# rhlB – ATP-dependent RNA helicase RhlB in Proteus mirabilis [B4F1V3]

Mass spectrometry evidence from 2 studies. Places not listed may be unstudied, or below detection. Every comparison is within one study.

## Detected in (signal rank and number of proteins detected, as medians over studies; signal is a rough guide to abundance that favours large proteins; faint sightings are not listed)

  cultured cells: rank 540 of 1700 (1 study)
  biofilm (Proteus mirabilis with Enterococcus faecalis): rank 1700 of 5000 (1 study)
  biofilm (Proteus mirabilis with Escherichia coli): rank 1800 of 5300 (1 study)
  biofilm (Proteus mirabilis with Escherichia coli with Enterococcus faecalis): rank 1900 of 5700 (1 study)